== HPCAL1 Hippocalcin-like protein 1 in Gallus gallus ==

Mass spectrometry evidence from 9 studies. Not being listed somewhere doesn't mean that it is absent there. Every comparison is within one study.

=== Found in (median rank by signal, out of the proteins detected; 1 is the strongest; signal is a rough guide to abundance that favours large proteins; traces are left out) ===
* brain  rank 480 of 6300 (1 study)
* embryonic fibroblasts  rank 800 of 2300 (1 study)
* DF-1 cells (Gallus gallus with Infectious bursal disease virus)  rank 920 of 2900 (1 study)
* DF-1 cells  rank 1300 of 2800 (1 study)
* liver  rank 1900 of 5300 (1 study)
* DT40 cells  rank 2800 of 5100 (2 studies, 2700 to 3000)
* chondrogenic micromass culture  rank 3100 of 5900 (1 study)
* bursa of Fabricius (Gallus gallus with Reticuloendotheliosis virus)  rank 3500 of 5600 (1 study)

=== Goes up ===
* day 15 vs day 1 of chondrogenic culture [chondrogenic micromass cultures from chicken embryonic limb bud chondroprogenitor cells]: 4.6× (n=3)
* day 6 vs day 1 of chondrogenic culture [chondrogenic micromass cultures from chicken embryonic limb bud chondroprogenitor cells]: 3.6× (n=3)

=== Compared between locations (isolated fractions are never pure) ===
* migrasomes (collagen) vs cell body [Gallus gallus embryo cells]: 1.6× higher (n=3)